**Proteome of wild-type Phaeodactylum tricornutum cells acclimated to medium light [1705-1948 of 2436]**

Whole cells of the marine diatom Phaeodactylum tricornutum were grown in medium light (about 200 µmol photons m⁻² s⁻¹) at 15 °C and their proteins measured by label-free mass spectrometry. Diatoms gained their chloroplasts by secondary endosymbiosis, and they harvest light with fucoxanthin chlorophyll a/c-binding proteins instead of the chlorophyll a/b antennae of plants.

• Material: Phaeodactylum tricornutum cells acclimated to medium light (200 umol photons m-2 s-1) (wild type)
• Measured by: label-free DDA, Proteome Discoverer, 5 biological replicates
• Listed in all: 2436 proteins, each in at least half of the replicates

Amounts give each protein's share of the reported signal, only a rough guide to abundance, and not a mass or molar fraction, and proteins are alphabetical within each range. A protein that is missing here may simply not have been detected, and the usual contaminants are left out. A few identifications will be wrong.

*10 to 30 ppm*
Phatr2_10655 (Fe2OG dioxygenase domain-containing protein); Phatr2_11248 (Protein RER1); Phatr2_11462 (Multifunctional methyltransferase subunit TRM112-like protein); Phatr2_11883 (Uncharacterized protein); Phatr2_12238 (Large ribosomal subunit protein uL4m); Phatr2_12420 (AMP-dependent synthetase/ligase domain-containing protein); Phatr2_12807 (Chlorophyll synthase); Phatr2_13417 (signal-recognition-particle GTPase); Phatr2_14064 (HIT domain-containing protein); Phatr2_14145 (BRCT domain-containing protein); Phatr2_14301 (Apyrase); Phatr2_14457 (Replication protein A subunit); Phatr2_1494 (Uncharacterized protein); Phatr2_14990 (Thioredoxin domain-containing protein); Phatr2_15371 (YdbS-like PH domain-containing protein); Phatr2_15555 (DNA-directed RNA polymerase subunit); Phatr2_16008 (Dynein light chain); Phatr2_16391 (AAA+ ATPase domain-containing protein); Phatr2_16481 (submitted name: Protein fucoxanthin chlorophyll a/c protein); Phatr2_16693 (Scaffold protein Nfu/NifU N-terminal domain-containing protein).
Phatr2_16827 (ABC1 atypical kinase-like domain-containing protein); Phatr2_1690 (Bifunctional dihydrofolate reductase-thymidylate synthase); Phatr2_17215 (Rhodanese domain-containing protein); Phatr2_17362 (Peptide-methionine (S)-S-oxide reductase); Phatr2_17495 (submitted name: Bifunctional 6-phosphofructo-2-kinase); Phatr2_17779 (submitted name: Nucleosome assembly protein); Phatr2_18064 (Enoyl-CoA delta isomerase 1, mitochondrial); Phatr2_18335 (Insulysin); Phatr2_18533 (Signal peptidase complex subunit 3); Phatr2_19699 (submitted name: 1-aminocyclopropane-1-carboxylate synthase); Phatr2_20007 (Proteasome endopeptidase complex); Phatr2_20227 (26S proteasome regulatory subunit RPN11); Phatr2_20470 (submitted name: Tocopherol o-methyltransferase); Phatr2_20504 (submitted name: Bifunctional trehalose-6-phosphate synthase); Phatr2_21198 (Trafficking protein particle complex subunit); Phatr2_21207 (ABC1 atypical kinase-like domain-containing protein); Phatr2_21667 (Importin N-terminal domain-containing protein); Phatr2_21897 (submitted name: G protein beta subunit); Phatr2_23582 (Importin subunit beta-1/Transportin-1-like TPR repeats domain-containing protein); Phatr2_23865 (RNA helicase).
Phatr2_25204 (AIR carboxylase); Phatr2_25298 (Zinc finger ZPR1-type domain-containing protein); Phatr2_25394 (SAM-dependent MTase RsmB/NOP-type domain-containing protein); Phatr2_26035 (Ribosomal protein L1); Phatr2_26157 (Uncharacterized protein); Phatr2_26346 (Cysteinyl-tRNA synthetase); Phatr2_267 (Insulysin); Phatr2_26948 (Tripeptidyl-peptidase 2); Phatr2_27956 (Tr-type G domain-containing protein); Phatr2_28551 (submitted name: Imitation switch isoform 1, alias nucleosome remodeling factor 140 kDa subunit); Phatr2_29004 (Inositol-1-monophosphatase); Phatr2_29317 (submitted name: CULlin protein 1); Phatr2_3061 (PDZ domain-containing protein); Phatr2_31109 (Protoporphyrinogen oxidase); Phatr2_31339 (Uncharacterized protein); Phatr2_31619 (DSBA-like thioredoxin domain-containing protein); Phatr2_31879 (Protein-serine/threonine phosphatase); Phatr2_31994 (Fructose-bisphosphatase); Phatr2_32261 (Plastid lipid-associated protein/fibrillin conserved domain-containing protein); Phatr2_32316 (Uncharacterized protein).
Phatr2_32390 (Phosphoglycerate mutase family protein); Phatr2_3267 (Prephenate dehydratase); Phatr2_32708 (submitted name: Mutase phosphoglucomutase); Phatr2_33141 (Uncharacterized protein); Phatr2_33267 (CRM domain-containing protein); Phatr2_3334 (SAM-dependent MTase RsmB/NOP-type domain-containing protein); Phatr2_34520 (Uncharacterized protein); Phatr2_34538 (S1 motif domain-containing protein); Phatr2_34884 (AB hydrolase-1 domain-containing protein); Phatr2_35579 (GST N-terminal domain-containing protein); Phatr2_35810 (Mitochondrial import inner membrane translocase subunit Tim23); Phatr2_35858 (SOUL heme-binding protein); Phatr2_36013 (Arginyl-tRNA synthetase); Phatr2_36168 (Phosphoglycerate mutase); Phatr2_36420 (Ribosomal protein L9 domain-containing protein); Phatr2_36555 (Uncharacterized protein); Phatr2_36641 (glutathione dehydrogenase (ascorbate)); Phatr2_36666 (Uncharacterized protein); Phatr2_36981 (submitted name: Heat shock protein Hsp20); Phatr2_37018 (Large ribosomal subunit protein uL29m).
Phatr2_37164 (Phytanoyl-CoA dioxygenase family protein); Phatr2_37532 (Coenzyme Q-binding protein COQ10 START domain-containing protein); Phatr2_38067 (Glycerol-3-phosphate dehydrogenase); Phatr2_38403 (Uncharacterized protein); Phatr2_38930 (CN hydrolase domain-containing protein); Phatr2_3924 (Ubiquitin carboxyl-terminal hydrolase); Phatr2_39402 (submitted name: Early-response-to-dehydration protein); Phatr2_39711 (Glutathione transferase); Phatr2_39894 (PWI domain-containing protein); Phatr2_40792 (Uncharacterized protein); Phatr2_41016 (Aspartyl-tRNA synthetase); Phatr2_41807 (serine C-palmitoyltransferase); Phatr2_42116 (CBS domain-containing protein); Phatr2_42247 (Asparagine--tRNA ligase); Phatr2_42447 (Fructose-bisphosphate aldolase); Phatr2_42487 (Uncharacterized protein); Phatr2_42675 (Uncharacterized protein); Phatr2_42786 (Phytase-like domain-containing protein); Phatr2_42831 (submitted name: Ribosome biogenesis protein BMS1); Phatr2_42843 (AD domain-containing protein).
Phatr2_42846 (Uncharacterized protein); Phatr2_42989 (Uncharacterized protein); Phatr2_43225 (EF-hand domain-containing protein); Phatr2_43490 (Uncharacterized protein); Phatr2_43498 (Component of oligomeric Golgi complex 3); Phatr2_43532 (Nicastrin); Phatr2_43744 (BZIP domain-containing protein); Phatr2_43983 (Uncharacterized protein); Phatr2_43994 (Replication factor C subunit 1); Phatr2_44212 (DUF1995 domain-containing protein); Phatr2_44310 (Mechanosensitive ion channel MscS domain-containing protein); Phatr2_44332 (Uncharacterized protein); Phatr2_44351 (Tim44-like domain-containing protein); Phatr2_44482 (Cytochrome b5 heme-binding domain-containing protein); Phatr2_44584 (ethanolamine-phosphate cytidylyltransferase); Phatr2_44592 (Ankyrin repeat protein); Phatr2_44610 (Uroporphyrinogen-III synthase); Phatr2_44712 (Uncharacterized protein); Phatr2_44829 (N-acetyltransferase domain-containing protein); Phatr2_44876 (Sulfatase-modifying factor enzyme-like domain-containing protein).
Phatr2_44879 (Nucleotide exchange factor SIL1); Phatr2_44898 (Transmembrane protein); Phatr2_44978 (Mitochondrial carrier protein); Phatr2_45029 (HTH myb-type domain-containing protein); Phatr2_45040 (Uncharacterized protein); Phatr2_45057 (Uncharacterized protein); Phatr2_45064 (Carboxypeptidase); Phatr2_45211 (Bromodomain associated domain-containing protein); Phatr2_45221 (Mechanosensitive ion channel MscS domain-containing protein); Phatr2_45239 (Glutamate dehydrogenase); Phatr2_45284 (MHD domain-containing protein); Phatr2_45297 (Plastid lipid-associated protein/fibrillin conserved domain-containing protein); Phatr2_45385 (Haem-binding uptake Tiki superfamily ChaN domain-containing protein); Phatr2_45399 (Uncharacterized protein); Phatr2_45557 (Lipoamide acyltransferase component of branched-chain alpha-keto acid dehydrogenase complex, mitochondrial); Phatr2_45587 (Uncharacterized protein); Phatr2_45703 (Histone acetyltransferase); Phatr2_45731 (SUZ domain-containing protein); Phatr2_45750 (Proteasome subunit beta); Phatr2_45773 (ATP-dependent Clp protease proteolytic subunit).
Phatr2_45777 (CRM domain-containing protein); Phatr2_45792 (Exocyst complex component Sec8); Phatr2_45840 (WW domain-containing protein); Phatr2_45921 (Thioredoxin domain-containing protein); Phatr2_45969 (Amino acid transporter transmembrane domain-containing protein); Phatr2_45997 (Pyruvate kinase); Phatr2_46012 (HEAT repeat-containing protein 1); Phatr2_46068 (Uncharacterized protein); Phatr2_46071 (Uncharacterized protein); Phatr2_46210 (Calcium/calmodulin-dependent protein kinase II association-domain domain-containing protein); Phatr2_46215 (GOLD domain-containing protein); Phatr2_46259 (ATP-dependent RNA helicase); Phatr2_46411 (Membrane insertase YidC/Oxa/ALB C-terminal domain-containing protein); Phatr2_46440 (Nuclear pore complex protein); Phatr2_46470 (Uncharacterized protein); Phatr2_46513 (Uncharacterized protein); Phatr2_46586 (Uncharacterized protein); Phatr2_46620 (submitted name: Roadblock-related dynein light chain); Phatr2_46727 (NAD-dependent epimerase/dehydratase domain-containing protein); Phatr2_46758 (Plastid lipid-associated protein/fibrillin conserved domain-containing protein).
Phatr2_46969 (Dynein intermediate chain); Phatr2_47249 (Uncharacterized protein); Phatr2_47392 (RING-type domain-containing protein); Phatr2_47426 (Calmodulin); Phatr2_47526 (Small-subunit processome Utp12 domain-containing protein); Phatr2_47546 (Uncharacterized protein); Phatr2_47565 (AMP-dependent synthetase/ligase domain-containing protein); Phatr2_47648 (Uncharacterized protein); Phatr2_47705 (Uncharacterized protein); Phatr2_47818 (Protein ENHANCED DISEASE RESISTANCE 2 C-terminal domain-containing protein); Phatr2_47919 (C2H2-type domain-containing protein); Phatr2_48122 (Vitamin K epoxide reductase domain-containing protein); Phatr2_48248 (Uncharacterized protein); Phatr2_48379 (DUF11 domain-containing protein); Phatr2_48404 (Uncharacterized protein); Phatr2_48464 (Uncharacterized protein); Phatr2_48810 (UBC core domain-containing protein); Phatr2_48850 (Uncharacterized protein); Phatr2_48864 (submitted name: Reductase with NAD or NADP as acceptor); Phatr2_48885 (PDZ domain-containing protein).
Phatr2_48945 (Uncharacterized protein); Phatr2_48947 (Glycylpeptide N-tetradecanoyltransferase); Phatr2_49038 (AAA+ ATPase domain-containing protein); Phatr2_49047 (Threonine dehydratase); Phatr2_49065 (WW domain-containing protein); Phatr2_49254 (Transcription initiation factor IIF subunit alpha); Phatr2_49374 (AAA+ ATPase domain-containing protein); Phatr2_49433 (ESF1 RRM domain-containing protein); Phatr2_49552 (DUF985 domain-containing protein); Phatr2_49794 (START domain-containing protein); Phatr2_49829 (Flavodoxin-like domain-containing protein); Phatr2_49850 (Transmembrane protein); Phatr2_49896 (Uncharacterized protein); Phatr2_49932 (PDZ domain-containing protein); Phatr2_50245 (Lon N-terminal domain-containing protein); Phatr2_51007 (Brix domain-containing protein); Phatr2_51174 (ABC transporter domain-containing protein); Phatr2_51230 (submitted name: Protein fucoxanthin chlorophyll a/c protein); Phatr2_51810 (Uncharacterized protein); Phatr2_51933 (PAS domain-containing protein).
Phatr2_52268 (submitted name: Lysophospholipase); Phatr2_52603 (Phosphoacetylglucosamine mutase); Phatr2_54110 (ADP,ATP carrier protein); Phatr2_54265 (submitted name: Calcium/calmodulin-dependent protein kinase); Phatr2_54310 (Uncharacterized protein); Phatr2_54376 (submitted name: Chaperone, dnaj-like protein); Phatr2_54536 (Glucosylceramidase); Phatr2_5467 (Importin subunit alpha); Phatr2_54969 (submitted name: Aliphatic amidase); Phatr2_55192 (submitted name: Hydratase enyol-coa hydratase); Phatr2_5904 (Uncharacterized protein); Phatr2_6277 (Cytokinin riboside 5'-monophosphate phosphoribohydrolase); Phatr2_7088 (Protein kinase domain-containing protein); Phatr2_7876 (Peptidylprolyl isomerase); Phatr2_8096 (J domain-containing protein); Phatr2_8659 (Uncharacterized protein); Phatr2_8770 (Dynamin-type G domain-containing protein); Phatr2_9035 (Glutaredoxin); Phatr2_9157 (protein-serine/threonine phosphatase); Phatr2_9171 (Thioredoxin domain-containing protein).
Phatr2_9235 (DNA-directed RNA polymerase subunit beta); Phatr2_9258 (1-deoxy-D-xylulose-5-phosphate reductoisomerase); Phatr2_9259 (50S ribosomal protein L19, chloroplastic); Phatr2_9413 (Uncharacterized protein); Phatr2_9983 (Ribonucloprotein); Phatr3_EG02123 (Uncharacterized protein); Phatr3_EG02440 (Uncharacterized protein); Phatr3_EG02449 (Uncharacterized protein); Phatr3_EG02503 (S1 motif domain-containing protein); Phatr3_EG02555 (Mif2/CENP-C cupin domain-containing protein); Phatr3_EG02640 (Strictosidine synthase conserved region domain-containing protein); Phatr3_J28937 (submitted name: Anthranilate phosphoribosyltransferase); Phatr3_J45815 (Uncharacterized protein); PHATRDRAFT_11288 (L-threonylcarbamoyladenylate synthase); PHATRDRAFT_bd1042 (Uncharacterized protein); PHATRDRAFT_bd1367 (UMP-CMP kinase); PHATRDRAFT_bd1568 (Uncharacterized protein); PHATRDRAFT_bd1617 (Uncharacterized protein); PHATRDRAFT_bd1743 (Bicarbonate transporter-like transmembrane domain-containing protein); pheT (Phenylalanine--tRNA ligase beta subunit, chloroplastic).
rpoC1 (DNA-directed RNA polymerase subunit beta'); ycf4 (Photosystem I assembly protein Ycf4); YP_874373.1 (Derlin); YP_874476.1 (50S ribosomal protein L13, chloroplastic).